# coaD – Phosphopantetheine adenylyltransferase, Akkermansia muciniphila

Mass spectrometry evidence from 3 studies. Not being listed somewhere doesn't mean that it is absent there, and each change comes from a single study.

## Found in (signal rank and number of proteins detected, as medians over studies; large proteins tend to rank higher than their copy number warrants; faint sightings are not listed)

- cultured cells — #880 of 1400 (2 studies, 810 to 940)

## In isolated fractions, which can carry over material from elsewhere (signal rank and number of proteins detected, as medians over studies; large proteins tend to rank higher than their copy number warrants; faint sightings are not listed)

- cultured cells, extracellular vesicles — #130 of 1200 (1 study)

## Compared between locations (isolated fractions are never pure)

- extracellular vesicles vs EV-free supernatant — secreted fractions of Akkermansia muciniphila culture medium — 6.7x higher (n=3)